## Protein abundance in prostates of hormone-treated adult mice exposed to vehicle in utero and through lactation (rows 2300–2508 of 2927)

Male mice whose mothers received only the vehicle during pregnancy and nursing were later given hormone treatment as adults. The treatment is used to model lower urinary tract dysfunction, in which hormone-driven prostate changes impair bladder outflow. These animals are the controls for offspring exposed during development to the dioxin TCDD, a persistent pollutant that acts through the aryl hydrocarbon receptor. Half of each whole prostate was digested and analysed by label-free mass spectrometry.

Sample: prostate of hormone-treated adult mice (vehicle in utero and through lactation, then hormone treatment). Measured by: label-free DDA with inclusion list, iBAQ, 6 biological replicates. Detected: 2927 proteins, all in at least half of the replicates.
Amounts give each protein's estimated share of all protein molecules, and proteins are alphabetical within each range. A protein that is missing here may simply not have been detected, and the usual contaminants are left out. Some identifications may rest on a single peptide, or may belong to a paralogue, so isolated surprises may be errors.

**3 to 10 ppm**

| symbol | description |
| --- | --- |
| Aacs | Acetoacetyl-CoA synthetase |
| Aamdc | Mth938 domain-containing protein |
| Aarsd1 | Alanyl-tRNA editing protein Aarsd1 |
| Abcf2 | ATP-binding cassette sub-family F member 2 |
| Abi1 | Abl interactor 1 |
| Acin1 | Apoptotic chromatin condensation inducer in the nucleus |
| Adissp | Adipose-secreted signaling protein |
| Aldh5a1 | Succinate-semialdehyde dehydrogenase, mitochondrial |
| Ampd1 | AMP deaminase 1 |
| Araf | Serine/threonine-protein kinase A-Raf |
| Arl8a | ADP-ribosylation factor-like protein 8A |
| Atad1 | Outer mitochondrial transmembrane helix translocase |
| Atg4b | Cysteine protease ATG4B |
| Atp6ap1 | V-type proton ATPase subunit S1 |
| B4galt1 | Beta-1,4-galactosyltransferase 1 |
| Babam2 | BRISC and BRCA1-A complex member 2 |
| Bcap29 | B-cell receptor-associated protein 29 |
| Bckdk | Branched-chain alpha-ketoacid dehydrogenase kinase |
| Bcl2l13 | Bcl-2-like protein 13 |
| Bclaf1 | Bcl-2-associated transcription factor 1 |
| Bdh1 | D-beta-hydroxybutyrate dehydrogenase, mitochondrial |
| Bet1l | BET1-like protein |
| C1qbp | Complement component 1 Q subcomponent-binding protein, mitochondrial |
| C4b | Complement C4-B |
| Calb2 | Calretinin |
| Cd163 | Scavenger receptor cysteine-rich type 1 protein M130 |
| Cdc5l | Cell division cycle 5-like protein |
| Cds1 | Phosphatidate cytidylyltransferase 1 |
| Cers2 | Ceramide synthase 2 |
| Cgn | Cingulin |
| Chpt1 | Cholinephosphotransferase 1 |
| Clptm1l | Lipid scramblase CLPTM1L |
| Cnp | 2',3'-cyclic-nucleotide 3'-phosphodiesterase |
| Cog4 | Conserved oligomeric Golgi complex subunit 4 |
| Cog7 | Conserved oligomeric Golgi complex subunit 7 |
| Col4a2 | Collagen alpha-2(IV) chain |
| Coq3 | Ubiquinone biosynthesis O-methyltransferase, mitochondrial |
| Csnk2a1 | Casein kinase II subunit alpha |
| Csnk2a2 | Casein kinase II subunit alpha' |
| Cstf2 | Cleavage stimulation factor subunit 2 |
| Ctps2 | CTP synthase 2 |
| Cul4a | Cullin-4A |
| Cul5 | Cullin-5 |
| Cyp2e1 | Cytochrome P450 2E1 |
| Ddx19a | ATP-dependent RNA helicase DDX19A |
| Ddx21 | Nucleolar RNA helicase 2 |
| Dkc1 | H/ACA ribonucleoprotein complex subunit DKC1 |
| Dnaja3 | DnaJ homolog subfamily A member 3, mitochondrial |
| Dnajb1 | DnaJ homolog subfamily B member 1 |
| Dpm1 | Dolichol-phosphate mannosyltransferase subunit 1 |
| Eea1 | Early endosome antigen 1 |
| Eef1a2 | Elongation factor 1-alpha 2 |
| Eif2b5 | Translation initiation factor eIF2B subunit epsilon |
| Eif5b | Eukaryotic translation initiation factor 5B |
| Emc3 | ER membrane protein complex subunit 3 |
| Emilin1 | EMILIN-1 |
| Enah | Protein enabled homolog |
| Eps8l2 | Epidermal growth factor receptor kinase substrate 8-like protein 2 |
| Erlec1 | Endoplasmic reticulum lectin 1 |
| Ero1a | ERO1-like protein alpha |
| Esrp1 | Epithelial splicing regulatory protein 1 |
| Exosc10 | Exosome complex component 10 |
| Exosc6 | Exosome complex component MTR3 |
| Fbp2 | Fructose-1,6-bisphosphatase isozyme 2 |
| Fdft1 | Squalene synthase |
| Fgl1 | Fibrinogen-like protein 1 |
| Fip1l1 | Pre-mRNA 3'-end-processing factor FIP1 |
| Flii | Protein flightless-1 homolog |
| Fmo1 | Flavin-containing monooxygenase 1 |
| Fntb | Protein farnesyltransferase subunit beta |
| Galk2 | N-acetylgalactosamine kinase |
| Gbp2 | Guanylate-binding protein 2 |
| Gclc | Glutamate--cysteine ligase catalytic subunit |
| Gcn1 | Stalled ribosome sensor GCN1 |
| Gga1 | ADP-ribosylation factor-binding protein GGA1 |
| Glb1l3 | Beta-galactosidase-1-like protein 3 |
| Gnb3 | Guanine nucleotide-binding protein G(I)/G(S)/G(T) subunit beta-3 |
| Golph3l | Golgi phosphoprotein 3-like |
| Gpr108 | Protein GPR108 |
| Gpt2 | Alanine aminotransferase 2 |
| Gys1 | Glycogen [starch] synthase, muscle |
| Hddc2 | 5'-deoxynucleotidase HDDC2 |
| Hip1 | Huntingtin-interacting protein 1 |
| Hip1r | Huntingtin-interacting protein 1-related protein |
| Hmbs | Porphobilinogen deaminase |
| Hmgb3 | High mobility group protein B3 |
| Hnrnpll | Heterogeneous nuclear ribonucleoprotein L-like |
| Hspa13 | Heat shock 70 kDa protein 13 |
| Inhca | Inhibitor of carbonic anhydrase |
| Ipo4 | Importin-4 |
| Kank2 | KN motif and ankyrin repeat domain-containing protein 2 |
| Kif21a | Kinesin-like protein KIF21A |
| Klc4 | Kinesin light chain 4 |
| Lamb3 | Laminin subunit beta-3 |
| Lamtor5 | Ragulator complex protein LAMTOR5 |
| Lancl2 | LanC-like protein 2 |
| Larp4 | La-related protein 4 |
| Lbp | Lipopolysaccharide-binding protein |
| Ldhc | L-lactate dehydrogenase C chain |
| Lhpp | Phospholysine phosphohistidine inorganic pyrophosphate phosphatase |
| Lifr | Leukemia inhibitory factor receptor |
| Lrrc57 | Leucine-rich repeat-containing protein 57 |
| Lyplal1 | Lysophospholipase-like protein 1 |
| Lzic | Protein LZIC |
| Manba | Beta-mannosidase |
| Map2k6 | Dual specificity mitogen-activated protein kinase kinase 6 |
| Map6 | Microtubule-associated protein 6 |
| Marcksl1 | MARCKS-related protein |
| Mavs | Mitochondrial antiviral-signaling protein |
| Mrpl27 | Large ribosomal subunit protein bL27m |
| Mrrf | Ribosome-recycling factor, mitochondrial |
| Mtfr1l | Mitochondrial fission regulator 1-like |
| Naprt | Nicotinate phosphoribosyltransferase |
| Nckap1 | Nck-associated protein 1 |
| Necap2 | Adaptin ear-binding coat-associated protein 2 |
| Nek7 | Serine/threonine-protein kinase Nek7 |
| Nhlrc2 | NHL repeat-containing protein 2 |
| Nif3l1 | NIF3-like protein 1 |
| Nipsnap1 | Protein NipSnap homolog 1 |
| Nolc1 | Nucleolar and coiled-body phosphoprotein 1 |
| Nt5c3a | Cytosolic 5'-nucleotidase 3A |
| Nt5c3b | 7-methylguanosine phosphate-specific 5'-nucleotidase |
| Nudt3 | Diphosphoinositol polyphosphate phosphohydrolase 1 |
| Nup62 | Nuclear pore glycoprotein p62 |
| Nup88 | Nuclear pore complex protein Nup88 |
| Oga | Protein O-GlcNAcase |
| Opa1 | Dynamin-like GTPase OPA1, mitochondrial |
| Os9 | Protein OS-9 |
| Osgep | tRNA N6-adenosine threonylcarbamoyltransferase |
| P2rx4 | P2X purinoceptor 4 |
| Pacsin3 | Protein kinase C and casein kinase II substrate protein 3 |
| Papss2 | Bifunctional 3'-phosphoadenosine 5'-phosphosulfate synthase 2 |
| Pcsk1n | ProSAAS |
| Pdcd5 | Programmed cell death protein 5 |
| Pdk2 | [Pyruvate dehydrogenase (acetyl-transferring)] kinase isozyme 2, mitochondrial |
| Pdzd11 | PDZ domain-containing protein 11 |
| Pfkp | ATP-dependent 6-phosphofructokinase, platelet type |
| Picalm | Phosphatidylinositol-binding clathrin assembly protein |
| Ppih | Peptidyl-prolyl cis-trans isomerase H |
| Ppm1b | Protein phosphatase 1B |
| Ppm1g | Protein phosphatase 1G |
| Ppox | Protoporphyrinogen oxidase |
| Ppp2r5a | Serine/threonine-protein phosphatase 2A 56 kDa regulatory subunit alpha isoform |
| Ppp2r5e | Serine/threonine-protein phosphatase 2A 56 kDa regulatory subunit epsilon isoform |
| Ppp4r3b | Serine/threonine-protein phosphatase 4 regulatory subunit 3B |
| Ppp5c | Serine/threonine-protein phosphatase 5 |
| Prkaca | cAMP-dependent protein kinase catalytic subunit alpha |
| Prodh | Proline dehydrogenase 1, mitochondrial |
| Prpf31 | U4/U6 small nuclear ribonucleoprotein Prp31 |
| Prpf40a | Pre-mRNA-processing factor 40 homolog A |
| Prpf8 | Pre-mRNA-processing-splicing factor 8 |
| Psmf1 | Proteasome inhibitor PI31 subunit |
| Psmg1 | Proteasome assembly chaperone 1 |
| Psph | Phosphoserine phosphatase |
| Ptges2 | Prostaglandin E synthase 2 |
| Ptgfrn | Prostaglandin F2 receptor negative regulator |
| Ptgis | Prostacyclin synthase |
| Qki | KH domain-containing RNA-binding protein QKI |
| Rab27b | Ras-related protein Rab-27B |
| Rab3gap2 | Rab3 GTPase-activating protein non-catalytic subunit |
| Rabif | Guanine nucleotide exchange factor MSS4 |
| Rabl6 | Rab-like protein 6 |
| Rmdn3 | Regulator of microtubule dynamics protein 3 |
| Rragc | Ras-related GTP-binding protein C |
| Rttn | Rotatin |
| Scarb2 | Lysosome membrane protein 2 |
| Scd1 | Acyl-CoA desaturase 1 |
| Sdc4 | Syndecan-4 |
| Sephs1 | Selenide, water dikinase 1 |
| Septin10 | Septin-10 |
| Serpinf1 | Pigment epithelium-derived factor |
| Setd7 | Histone-lysine N-methyltransferase SETD7 |
| Sf3b4 | Splicing factor 3B subunit 4 |
| Sh3glb2 | Endophilin-B2 |
| Slc30a5 | Proton-coupled zinc antiporter SLC30A5 |
| Slc35f6 | Solute carrier family 35 member F6 |
| Slc41a3 | Solute carrier family 41 member 3 |
| Slc9a3 | Sodium/hydrogen exchanger 3 |
| Smarce1 | SWI/SNF-related matrix-associated actin-dependent regulator of chromatin subfamily E member 1 |
| Smyd1 | Histone-lysine N-methyltransferase Smyd1 |
| Snapin | SNARE-associated protein Snapin |
| Sort1 | Sortilin |
| Spryd7 | SPRY domain-containing protein 7 |
| Sra1 | Steroid receptor RNA activator 1 |
| Srsf9 | Serine/arginine-rich splicing factor 9 |
| Stat1 | Signal transducer and activator of transcription 1 |
| Synj2bp | Synaptojanin-2-binding protein |
| Tatdn1 | Deoxyribonuclease TATDN1 |
| Tbcd | Tubulin-specific chaperone D |
| Tgoln1 | Trans-Golgi network integral membrane protein 1 |
| Tmem126a | Transmembrane protein 126A |
| Tmem214 | Transmembrane protein 214 |
| Tmem30a | Cell cycle control protein 50A |
| Tmem50b | Transmembrane protein 50B |
| Tmem87a | Transmembrane protein 87A |
| Tom1 | Target of Myb1 membrane trafficking protein |
| Tpr | Nucleoprotein TPR |
| Tpsb2 | Tryptase beta-2 |
| Tradd | Tumor necrosis factor receptor type 1-associated DEATH domain protein |
| Trim56 | E3 ubiquitin-protein ligase TRIM56 |
| Tspan31 | Tetraspanin-31 |
| Ttll12 | Tubulin--tyrosine ligase-like protein 12 |
| Ube2g2 | Ubiquitin-conjugating enzyme E2 G2 |
| Ugdh | UDP-glucose 6-dehydrogenase |
| Uqcc1 | Ubiquinol-cytochrome c reductase complex assembly factor 1 |
| Usp16 | Ubiquitin carboxyl-terminal hydrolase 16 |
| Vps4a | Vacuolar protein sorting-associated protein 4A |
| Wdr82 | WD repeat-containing protein 82 |
| Xrcc5 | X-ray repair cross-complementing protein 5 |